Title: Arabidopsis thaliana TPR4, Topless-related protein 4

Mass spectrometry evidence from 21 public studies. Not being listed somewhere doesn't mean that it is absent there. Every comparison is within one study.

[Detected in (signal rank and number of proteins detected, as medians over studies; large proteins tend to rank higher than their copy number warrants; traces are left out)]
shoot [rank 1900 of 4400 (3 studies, 1300 to 2200)]
seed [rank 2500 of 7800 (1 study)]
seedling [rank 2500 of 6200 (4 studies, 1400 to 3500)]
root [rank 2700 of 6600 (5 studies, 1700 to 5500)]
leaf [rank 2400 of 3700 (3 studies, 1900 to 2600)]
whole plant [rank 5100 of 10000 (1 study)]

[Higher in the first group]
nitrogen starvation vs control with nitrogen, in Arabidopsis thaliana Col-0 plants: 5.1x (n=4)
nitrogen starvation vs control with nitrogen, in atg5 knockout, in Arabidopsis thaliana plants: 8.8x (n=4)
nitrogen starvation vs control with nitrogen, in atg7 knockout, in Arabidopsis thaliana plants: 14x (n=4)
nitrogen starvation vs control with nitrogen, in atg8 nine-gene mutant, in Arabidopsis thaliana plants: 9.9x (n=4)

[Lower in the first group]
carbon starvation vs control with carbon, in atg7 knockout, in Arabidopsis thaliana plants: 6.3x (n=4)

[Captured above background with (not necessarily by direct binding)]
SPL-GFP anti-GFP pull-down vs input, in anti-GFP pull-downs from nuclear extracts of induced inflorescences of Arabidopsis thaliana pSPL:SPL-GFP pAP1:AP1-GR ap1 cal plants at 9 days after induction vs nuclear extracts of induced inflorescences of Arabidopsis thaliana pSPL:SPL-GFP pAP1:AP1-GR ap1 cal plants at 9 days after induction: 4.1x (n=4)
YFP-RH3 pull-down vs untransformed control, Pst DC3000 hrcC- inoculated, in anti-GFP pull-downs from leaves of adult Arabidopsis thaliana plants inoculated with Pseudomonas syringae pv. tomato DC3000 hrcC-: 3.3x (n=3)
GBPL3-TurboID-3HA pull-down vs wild-type control pull-down, in streptavidin pull-downs from biotin-treated 7-day-old Arabidopsis thaliana seedlings: quantified only in GBPL3 bait (n=2)
ACINUSΔRSB-TurboID vs TurboID-YFP control, in streptavidin pull-downs from 10-day-old Arabidopsis thaliana seedlings: 2.4x (n=3)
RGA-TurboID pull-down vs GFP-TurboID control, in streptavidin pull-downs from Arabidopsis thaliana seedlings expressing RGA-TurboID vs streptavidin pull-downs from Arabidopsis thaliana seedlings expressing GFP-TurboID: 7.8x (n=3)
CHR4 pull-down vs YFP alone, in GFP-trap pull-downs from nuclei of Arabidopsis thaliana shoot tissue: 29x (n=3)